Protein abundance in human MDA-MB-231 triple-negative breast cancer cells treated with DMSO vehicle [1-254 of 5084]

MDA-MB-231 is a widely used human triple-negative breast cancer cell line of mesenchymal-like character. Here the cells were grown in serum-containing medium, exposed to 0.1% DMSO for 48 hours as the vehicle control for a mitochondrial protease activator, and whole-cell lysates were analysed by label-free data-independent mass spectrometry.

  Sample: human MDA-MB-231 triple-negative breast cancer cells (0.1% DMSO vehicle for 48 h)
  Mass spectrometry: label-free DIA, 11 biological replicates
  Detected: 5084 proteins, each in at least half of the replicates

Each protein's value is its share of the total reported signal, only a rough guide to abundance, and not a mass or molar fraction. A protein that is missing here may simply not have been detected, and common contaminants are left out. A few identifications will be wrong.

  H4C1 (Histone H4)	3%
  ACTB (Actin, cytoplasmic 1)	3%
  H2BC11 (Histone H2B type 1-J)	1.9%
  VIM (Vimentin)	1.9%
  H2AC4/H2AC25 (Histone H2A type 1-B/E)	1.9%
  EEF1A1 (Elongation factor 1-alpha 1)	1.6%
  GAPDH (Glyceraldehyde-3-phosphate dehydrogenase)	1.3%
  LDHA (L-lactate dehydrogenase A chain)	1%
  H3C1 (Histone H3.1)	0.97%
  ENO1 (Alpha-enolase)	0.95%
  TUBA1B (Tubulin alpha-1B chain)	0.92%
  HSP90AB1 (Heat shock protein HSP 90-beta)	0.89%
  TUBB4B (Tubulin beta-4B chain)	0.83%
  PKM (Pyruvate kinase PKM)	0.74%
  ANXA2 (Annexin A2)	0.61%
  RPS27A (Ubiquitin-ribosomal protein eS31 fusion protein)	0.54%
  LGALS1 (Galectin-1)	0.53%
  PFN1 (Profilin-1)	0.49%
  CFL1 (Cofilin-1)	0.47%
  KRT7 (Keratin, type II cytoskeletal 7)	0.46%
  HSPA8 (Heat shock cognate 71 kDa protein)	0.43%
  EEF2 (Elongation factor 2)	0.42%
  HSPA1A/HSPA1B (Heat shock 70 kDa protein 1A)	0.41%
  HSPD1 (60 kDa heat shock protein, mitochondrial)	0.39%
  H2BC5 (Histone H2B type 1-D)	0.38%
  YWHAZ (14-3-3 protein zeta/delta)	0.37%
  PPIA (Peptidyl-prolyl cis-trans isomerase A)	0.36%
  TPI1 (Triosephosphate isomerase)	0.35%
  HNRNPC (Heterogeneous nuclear ribonucleoproteins C1/C2)	0.33%
  PRDX1 (Peroxiredoxin-1)	0.33%
  RAN (GTP-binding nuclear protein Ran)	0.32%
  SLC25A5 (ADP/ATP translocase 2)	0.31%
  EEF1G (Elongation factor 1-gamma)	0.31%
  NME2 (Nucleoside diphosphate kinase B)	0.31%
  ATP5F1B (ATP synthase F(1) complex subunit beta, mitochondrial)	0.29%
  HSP90B1 (Endoplasmin)	0.29%
  ALDOA (Fructose-bisphosphate aldolase A)	0.26%
  LDHB (L-lactate dehydrogenase B chain)	0.26%
  LMNA (Prelamin-A/C)	0.26%
  RACK1 (Small ribosomal subunit protein RACK1)	0.26%
  PGK1 (Phosphoglycerate kinase 1)	0.26%
  MYL12B/MYL12A (Myosin regulatory light chain 12B)	0.25%
  ACTBL2 (Beta-actin-like protein 2)	0.25%
  ATP5F1A (ATP synthase F(1) complex subunit alpha, mitochondrial)	0.25%
  RPS13 (Small ribosomal subunit protein uS15)	0.25%
  RPL22 (Large ribosomal subunit protein eL22)	0.25%
  CLIC1 (Chloride intracellular channel protein 1)	0.25%
  HSPA5 (Endoplasmic reticulum chaperone BiP)	0.24%
  HSP90AA1 (Heat shock protein HSP 90-alpha)	0.24%
  CALR (Calreticulin)	0.24%
  HSPA9 (Stress-70 protein, mitochondrial)	0.23%
  TKT (Transketolase)	0.23%
  HNRNPA1 (Heterogeneous nuclear ribonucleoprotein A1)	0.23%
  RPS18 (Small ribosomal subunit protein uS13)	0.23%
  CCT8 (T-complex protein 1 subunit theta)	0.23%
  MTR (Methionine synthase)	0.23%
  RPSA (Small ribosomal subunit protein uS2)	0.22%
  EIF4A1 (Eukaryotic initiation factor 4A-I)	0.22%
  PCBP2 (Poly(rC)-binding protein 2)	0.22%
  RPS15A (Small ribosomal subunit protein uS8)	0.22%
  HNRNPA2B1 (Heterogeneous nuclear ribonucleoproteins A2/B1)	0.22%
  MYH9 (Myosin-9)	0.22%
  ANXA5 (Annexin A5)	0.21%
  TAGLN2 (Transgelin-2)	0.21%
  HNRNPU (Heterogeneous nuclear ribonucleoprotein U)	0.21%
  PTMA (Prothymosin alpha)	0.21%
  NPM1 (Nucleophosmin)	0.21%
  RPS4X (Small ribosomal subunit protein eS4, X isoform)	0.2%
  TUBB2A (Tubulin beta-2A chain)	0.2%
  RPLP0 (Large ribosomal subunit protein uL10)	0.19%
  TUBB (Tubulin beta chain)	0.19%
  GSTP1 (Glutathione S-transferase P)	0.19%
  RPS2 (Small ribosomal subunit protein uS5)	0.19%
  YWHAB (14-3-3 protein beta/alpha)	0.19%
  ACTA2 (Actin, aortic smooth muscle)	0.18%
  RPS3 (Small ribosomal subunit protein uS3)	0.18%
  HSPE1 (10 kDa heat shock protein, mitochondrial)	0.18%
  RPS9 (Small ribosomal subunit protein uS4)	0.18%
  CLTC (Clathrin heavy chain 1)	0.18%
  HNRNPD (Heterogeneous nuclear ribonucleoprotein D0)	0.18%
  FLNA (Filamin-A)	0.18%
  DDX5 (Probable ATP-dependent RNA helicase DDX5)	0.18%
  RPS25 (Small ribosomal subunit protein eS25)	0.17%
  KRT18 (Keratin, type I cytoskeletal 18)	0.17%
  PDIA3 (Protein disulfide-isomerase A3)	0.17%
  VDAC1 (Non-selective voltage-gated ion channel VDAC1)	0.17%
  DDX21 (Nucleolar RNA helicase 2)	0.17%
  TALDO1 (Transaldolase)	0.17%
  ANXA1 (Annexin A1)	0.16%
  RDX (Radixin)	0.16%
  PPIB (Peptidyl-prolyl cis-trans isomerase B)	0.16%
  RPL4 (Large ribosomal subunit protein uL4)	0.16%
  TPM4 (Tropomyosin alpha-4 chain)	0.16%
  NSF (Vesicle-fusing ATPase)	0.16%
  HSPB1 (Heat shock protein beta-1)	0.16%
  PCBP1 (Poly(rC)-binding protein 1)	0.16%
  MDH2 (Malate dehydrogenase, mitochondrial)	0.15%
  HNRNPK (Heterogeneous nuclear ribonucleoprotein K)	0.15%
  NCL (Nucleolin)	0.15%
  H3-7 (Histone H3-7)	0.15%
  P4HB (Protein disulfide-isomerase)	0.15%
  HNRNPH1 (Heterogeneous nuclear ribonucleoprotein H)	0.15%
  RPS3A (Small ribosomal subunit protein eS1)	0.14%
  PHB2 (Prohibitin-2)	0.14%
  HNRNPM (Heterogeneous nuclear ribonucleoprotein M)	0.14%
  EIF5A (Eukaryotic translation initiation factor 5A-1)	0.14%
  NUP205 (Nuclear pore complex protein Nup205)	0.14%
  VCP (Transitional endoplasmic reticulum ATPase)	0.14%
  FSCN1 (Fascin)	0.14%
  MIF (Macrophage migration inhibitory factor)	0.14%
  RPL12 (Large ribosomal subunit protein uL11)	0.13%
  EFTUD2 (116 kDa U5 small nuclear ribonucleoprotein component)	0.13%
  PHB1 (Prohibitin 1)	0.13%
  CCT4 (T-complex protein 1 subunit delta)	0.13%
  RPL14 (Large ribosomal subunit protein eL14)	0.13%
  RPL30 (Large ribosomal subunit protein eL30)	0.13%
  EEF1B2 (Elongation factor 1-beta)	0.13%
  RPL10A (Large ribosomal subunit protein uL1)	0.13%
  CS (Citrate synthase, mitochondrial)	0.13%
  ACTN1 (Alpha-actinin-1)	0.13%
  RPL18 (Large ribosomal subunit protein eL18)	0.13%
  RPL11 (Large ribosomal subunit protein uL5)	0.13%
  RPL7A (Large ribosomal subunit protein eL8)	0.13%
  CCT3 (T-complex protein 1 subunit gamma)	0.12%
  CD44 (CD44 antigen)	0.12%
  RPS16 (Small ribosomal subunit protein uS9)	0.12%
  FLNC (Filamin-C)	0.12%
  RPL7 (Large ribosomal subunit protein uL30)	0.12%
  RPL3 (Large ribosomal subunit protein uL3)	0.12%
  SHMT2 (Serine hydroxymethyltransferase, mitochondrial)	0.12%
  EEF1D (Elongation factor 1-delta)	0.12%
  RPL13 (Large ribosomal subunit protein eL13)	0.12%
  GCN1 (Stalled ribosome sensor GCN1)	0.12%
  PRDX6 (Peroxiredoxin-6)	0.12%
  GNB1 (Guanine nucleotide-binding protein G(I)/G(S)/G(T) subunit beta-1)	0.12%
  RPL23 (Large ribosomal subunit protein uL14)	0.11%
  FLNB (Filamin-B)	0.11%
  G6PD (Glucose-6-phosphate 1-dehydrogenase)	0.11%
  CTSD (Cathepsin D)	0.11%
  RPS14 (Small ribosomal subunit protein uS11)	0.11%
  PA2G4 (Proliferation-associated protein 2G4)	0.11%
  GPI (Glucose-6-phosphate isomerase)	0.11%
  CCT6A (T-complex protein 1 subunit zeta)	0.11%
  AHCY (Adenosylhomocysteinase)	0.11%
  H2AC20/H2AC18 (Histone H2A type 2-C)	0.11%
  LRRC59 (Leucine-rich repeat-containing protein 59)	0.11%
  GOT2 (Aspartate aminotransferase, mitochondrial)	0.11%
  PPA1 (Inorganic pyrophosphatase)	0.1%
  PRDX3 (Thioredoxin-dependent peroxide reductase, mitochondrial)	0.1%
  HLA-A (HLA class I histocompatibility antigen, A alpha chain)	0.1%
  SFPQ (Splicing factor, proline- and glutamine-rich)	0.1%
  HNRNPR (Heterogeneous nuclear ribonucleoprotein R)	0.1%
  VDAC2 (Non-selective voltage-gated ion channel VDAC2)	0.1%
  RNH1 (Ribonuclease inhibitor)	0.1%
  RPL13A (Large ribosomal subunit protein uL13)	0.099%
  PDIA6 (Protein disulfide-isomerase A6)	0.098%
  SERPINH1 (Serpin H1)	0.098%
  UBA1 (Ubiquitin-like modifier-activating enzyme 1)	0.098%
  RPS7 (Small ribosomal subunit protein eS7)	0.098%
  RPL8 (Large ribosomal subunit protein uL2)	0.096%
  FASN (Fatty acid synthase)	0.096%
  RPL19 (Large ribosomal subunit protein eL19)	0.096%
  CCT2 (T-complex protein 1 subunit beta)	0.095%
  CANX (Calnexin)	0.094%
  SET (Protein SET)	0.093%
  AKR1B1 (Aldo-keto reductase family 1 member B1)	0.092%
  PARK7 (Parkinson disease protein 7)	0.092%
  RPS11 (Small ribosomal subunit protein uS17)	0.092%
  HMGB1 (High mobility group protein B1)	0.092%
  ACLY (ATP-citrate synthase)	0.091%
  PTBP1 (Polypyrimidine tract-binding protein 1)	0.091%
  TUBA3C/TUBA3D (Tubulin alpha-3C chain)	0.091%
  KPNB1 (Importin subunit beta-1)	0.09%
  RPS19 (Small ribosomal subunit protein eS19)	0.089%
  MDH1 (Malate dehydrogenase, cytoplasmic)	0.089%
  RPS8 (Small ribosomal subunit protein eS8)	0.089%
  PLEC (Plectin)	0.088%
  STIP1 (Stress-induced-phosphoprotein 1)	0.087%
  ARPC4 (Actin-related protein 2/3 complex subunit 4)	0.087%
  ARF3 (ADP-ribosylation factor 3)	0.086%
  RPL28 (Large ribosomal subunit protein eL28)	0.085%
  SNRPD3 (Small nuclear ribonucleoprotein Sm D3)	0.085%
  TCP1 (T-complex protein 1 subunit alpha)	0.085%
  MYL6B (Myosin light chain 6B)	0.085%
  RPS6 (Small ribosomal subunit protein eS6)	0.084%
  PDIA4 (Protein disulfide-isomerase A4)	0.084%
  DDX3X (ATP-dependent RNA helicase DDX3X)	0.083%
  PABPC1 (Polyadenylate-binding protein 1)	0.083%
  RPS21 (Small ribosomal subunit protein eS21)	0.083%
  WDR1 (WD repeat-containing protein 1)	0.083%
  NONO (Non-POU domain-containing octamer-binding protein)	0.082%
  RPL5 (Large ribosomal subunit protein uL18)	0.082%
  PAICS (Bifunctional phosphoribosylaminoimidazole carboxylase/phosphoribosylaminoimidazole succinocarboxamide synthetase)	0.082%
  PRKDC (DNA-dependent protein kinase catalytic subunit)	0.082%
  CAPZA1 (F-actin-capping protein subunit alpha-1)	0.082%
  SESN2 (Sestrin-2)	0.082%
  EIF2S1 (Eukaryotic translation initiation factor 2 subunit 1)	0.081%
  PTGES3 (Prostaglandin E synthase 3)	0.081%
  VARS1 (Valine--tRNA ligase)	0.081%
  SLC25A3 (Solute carrier family 25 member 3)	0.081%
  AHNAK (Neuroblast differentiation-associated protein AHNAK)	0.08%
  RPL27A (Large ribosomal subunit protein uL15)	0.08%
  GANAB (Neutral alpha-glucosidase AB)	0.08%
  SRSF3 (Serine/arginine-rich splicing factor 3)	0.08%
  PGD (6-phosphogluconate dehydrogenase, decarboxylating)	0.079%
  H1-3 (Histone H1.3)	0.078%
  RPLP2 (Large ribosomal subunit protein P2)	0.077%
  TARS1 (Threonine--tRNA ligase 1, cytoplasmic)	0.077%
  ILF3 (Interleukin enhancer-binding factor 3)	0.076%
  RPL35A (Large ribosomal subunit protein eL33)	0.076%
  NQO1 (NAD(P)H dehydrogenase [quinone] 1)	0.076%
  RPS12 (Small ribosomal subunit protein eS12)	0.075%
  XRCC6 (X-ray repair cross-complementing protein 6)	0.075%
  ATP1A1 (Sodium/potassium-transporting ATPase subunit alpha-1)	0.074%
  RPS27L (Ribosomal protein eS27-like)	0.074%
  THNSL1 (Threonine synthase-like 1)	0.074%
  RAC1 (Ras-related C3 botulinum toxin substrate 1)	0.074%
  RAB11A (Ras-related protein Rab-11A)	0.074%
  NACA (Nascent polypeptide-associated complex subunit alpha, muscle-specific form)	0.074%
  SLC3A2 (Amino acid transporter heavy chain SLC3A2)	0.074%
  MT2A (Metallothionein-2)	0.073%
  CSE1L (Exportin-2)	0.073%
  ACTN4 (Alpha-actinin-4)	0.073%
  LRPPRC (Leucine-rich PPR motif-containing protein, mitochondrial)	0.073%
  RPL27 (Large ribosomal subunit protein eL27)	0.073%
  RPF2 (Ribosome production factor 2 homolog)	0.072%
  PGAM1 (Phosphoglycerate mutase 1)	0.072%
  FKBP1A (Peptidyl-prolyl cis-trans isomerase FKBP1A)	0.072%
  XRCC5 (X-ray repair cross-complementing protein 5)	0.071%
  SLC25A4 (ADP/ATP translocase 1)	0.071%
  MTHFD1 (C-1-tetrahydrofolate synthase, cytoplasmic)	0.07%
  RTN4 (Reticulon-4)	0.07%
  MSN (Moesin)	0.069%
  IARS1 (Isoleucine--tRNA ligase, cytoplasmic)	0.068%
  SND1 (Staphylococcal nuclease domain-containing protein 1)	0.068%
  HYOU1 (Hypoxia up-regulated protein 1)	0.068%
  MYH7 (Myosin-7)	0.068%
  RPS20 (Small ribosomal subunit protein uS10)	0.068%
  RPL10 (Large ribosomal subunit protein uL16)	0.068%
  FUBP1 (Far upstream element-binding protein 1)	0.067%
  HNRNPL (Heterogeneous nuclear ribonucleoprotein L)	0.066%
  ANPEP (Aminopeptidase N)	0.066%
  H2AZ1/H2AZ2 (Histone H2A.Z)	0.066%
  RPS28 (Small ribosomal subunit protein eS28)	0.065%
  RPL18A (Large ribosomal subunit protein eL20)	0.065%
  UBE2V1 (Ubiquitin-conjugating enzyme E2 variant 1)	0.065%
  SLTM (SAFB-like transcription modulator)	0.064%
  SNRPD2 (Small nuclear ribonucleoprotein Sm D2)	0.064%
  ATP5F1C (ATP synthase F(1) complex subunit gamma, mitochondrial)	0.064%
  TFRC (Transferrin receptor protein 1)	0.064%
  RPL38 (Large ribosomal subunit protein eL38)	0.064%
  RPL21 (Large ribosomal subunit protein eL21)	0.063%
  MARS1 (Methionine--tRNA ligase, cytoplasmic)	0.063%
  CCT7 (T-complex protein 1 subunit eta)	0.063%

Histones, cytoskeletal proteins such as actin, vimentin and tubulins, translation elongation factors and glycolytic enzymes (GAPDH, LDHA, ENO1, PKM) lead the list, as expected for a rapidly dividing glycolytic cancer line. The high rank of vimentin fits the mesenchymal nature of these cells.